Title: bioF, 8-amino-7-oxononanoate synthase 2, Bacillus subtilis

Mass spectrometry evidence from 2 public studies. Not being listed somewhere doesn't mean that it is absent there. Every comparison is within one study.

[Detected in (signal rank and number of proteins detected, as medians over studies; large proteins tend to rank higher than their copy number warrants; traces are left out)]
  pellicle biofilm; #1200 of 2500 (1 study)
  cultured cells; #950 of 1600 (1 study)

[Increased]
  20 h vs 8 h of biofilm growth — pellicle biofilm of Bacillus subtilis NCIB 3610 — 3.1-fold (n=3)
  32 h vs 8 h of biofilm growth — pellicle biofilm of Bacillus subtilis NCIB 3610 — 2.9-fold (n=3)